Gpx1 – Glutathione peroxidase 1, Rattus norvegicus

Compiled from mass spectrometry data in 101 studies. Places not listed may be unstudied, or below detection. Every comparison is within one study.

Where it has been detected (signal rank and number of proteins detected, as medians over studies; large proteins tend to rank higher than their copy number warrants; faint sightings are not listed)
  cerebrospinal fluid	#73 of 990 (1 study)
  kidney tubules	#180 of 5900 (1 study)
  liver	#130 of 3000 (14 studies, middle half 84 to 160)
  right atrium	#180 of 5700 (1 study)
  kidney	#170 of 4000 (6 studies, 100 to 320)
  left atrium	#210 of 5600 (1 study)
  left ventricle	#220 of 5400 (1 study)
  primary hepatocytes	#140 of 2200 (1 study)
  glomerulus	#270 of 6200 (1 study)
  heart left ventricle	#220 of 3300 (5 studies, 150 to 490)
  spleen	#200 of 2600 (1 study)
  right ventricle	#240 of 3200 (2 studies)
  NR8383 macrophages	#160 of 1300 (1 study)
  heart	#220 of 2100 (14 studies, middle half 190 to 280)
  cochlea	#210 of 2000 (1 study)
  lung	#360 of 5100 (3 studies, 310 to 480)
  prostate	#320 of 3900 (1 study)
  submandibular gland	#350 of 4700 (1 study)
  muscle	#240 of 1400 (1 study)
  blood	#240 of 1400 (1 study)
  bronchoalveolar lavage fluid	#150 of 470 (1 study)
  heart ventricle	#340 of 2100 (1 study)
  trigeminal ganglion	#600 of 4800 (1 study)
  NR8383 cells	#560 of 3700 (2 studies, 200 to 910)
  plantaris muscle	#320 of 1100 (1 study)
  skeletal muscle	#490 of 2600 (2 studies, 480 to 500)
  visual cortex	#450 of 1900 (1 study)
  thymus	#680 of 3800 (1 study)
  liver microtissues	#330 of 880 (1 study)
  primitive heart tube	#950 of 7100 (1 study)
  urine	#490 of 1900 (1 study)
  bone marrow mesenchymal stromal cells	#1000 of 7300 (1 study)
  neurointermediate lobe of pituitary	#1000 of 7400 (2 studies, 780 to 1200)
  biotube graft	#470 of 1600 (1 study)
  heart primordium	#1100 of 7200 (1 study)
  cardiomyocytes	#810 of 3500 (4 studies, 420 to 1000)
  atrial cardiomyocytes	#920 of 4400 (1 study)
  colon	#640 of 1800 (1 study)
  spinal cord	#1200 of 5500 (4 studies, 740 to 1800)
  spinal dorsal horn	#660 of 1700 (1 study)
  frontal cortex	#1300 of 5800 (2 studies, 720 to 1900)
  skin	#520 of 780 (1 study)
  cardiomyocyte-neuron co-culture	#1000 of 2500 (1 study)
  PC12 cells	#1100 of 2900 (2 studies, 1100 to 1200)
  ovary	#1100 of 2400 (1 study)
  cerebral cortex	#1400 of 3900 (1 study)
  lateral septum	#1400 of 3800 (1 study)
  brain	#1400 of 3100 (8 studies, middle half 1200 to 1700)
  testis	#1400 of 3000 (4 studies, 880 to 1800)
  medial amygdala	#1800 of 4500 (1 study)
  hippocampus	#1900 of 4600 (8 studies, middle half 1300 to 2000)
  cortical neurons	#2100 of 4700 (1 study)
  neocortex	#1800 of 3300 (1 study)
  Sertoli cells	#2000 of 4400 (1 study)
  cerebellum molecular layer	#2400 of 5100 (1 study)
  oligodendrocyte precursor cells	#2100 of 3400 (1 study)
  cerebellar white matter	#2700 of 4900 (1 study)

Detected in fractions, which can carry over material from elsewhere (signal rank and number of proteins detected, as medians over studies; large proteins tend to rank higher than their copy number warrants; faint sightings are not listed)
  outer renal cortex, depleted of abundant proteins	#61 of 1500 (1 study)
  juxtamedullary renal cortex, depleted of abundant proteins	#80 of 1500 (1 study)
  primary hepatocytes, culture medium	#110 of 720 (1 study)
  liver, microsomes	#640 of 5400 (1 study)
  right ventricle, mitochondria	#670 of 2500 (1 study)

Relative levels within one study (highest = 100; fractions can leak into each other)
  liver 100, heart 90, kidney 74, spleen 41, down to testis 3
  kidney 100, lung 45, skeletal muscle 27, testis 6
  liver 100, kidney 82, brain 10, testis 8
  angiotumoroids 100, microvascular fragment spheroids 99, tumor cell spheroids 13

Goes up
  angiotumoroids of primary rat breast tumor cells co-cultured with adipose-derived microvascular fragments in low-attachment culture vs spheroids of primary rat breast tumor cells grown in low-attachment culture | angiotumoroid (tumor cells plus microvascular fragments) vs tumor cell spheroid | 7.9x (n=4)
  right brain hemisphere of postnatal day 7 Wistar rat pups | hypoxia-ischemia with placebo vs sham surgery | 2.1x (n=12)
  liver of male Sprague-Dawley rats | pork protein diet vs casein diet | 1.6x (n=10)

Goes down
  colonic epithelial cells isolated from male Wistar Munich rats | bile acid diet (1% w/w, 10 days) vs control diet | 1.4x (n=5)
  rat PC12 cells (total cell lysate) | ATG5 knockout vs wild type | 1.5x (n=3)
  primary cells from DMBA-induced mammary tumours of female Wistar rats, expanded in culture | 3D spheroid culture vs 2D monolayer culture | quantified only in 2D monolayer (n=5)

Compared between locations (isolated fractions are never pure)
  Rattus norvegicus | brain vs liver | 9.5x lower (n=3)
  Rattus norvegicus | cardiac fibroblasts vs cardiomyocytes | 23x lower (n=3)
  Rattus norvegicus | kidney vs lung | 3.3x higher (n=8, technical repeats)
  Rattus norvegicus | tubules vs glomeruli, after ex vivo perifusion | 2.1x higher (n=3)
  Rattus norvegicus | liver vs brain | 18x higher (n=8, technical repeats)
  Rattus norvegicus | lung vs kidney | 2.4x lower (n=4)
  Rattus norvegicus | skeletal muscle vs liver, both fresh frozen | 6.9x lower (n=4)
  Rattus norvegicus | skeletal muscle vs heart | 4.1x lower (n=8, technical repeats)
  Rattus norvegicus | leg muscle vs kidney | 3.3x lower (n=4)
  Rattus norvegicus | testis vs liver, both fresh frozen | 43x lower (n=4)
  Rattus norvegicus | testis vs kidney | 17x lower (n=4)
  Rattus norvegicus | testis vs liver | 10x lower (n=3)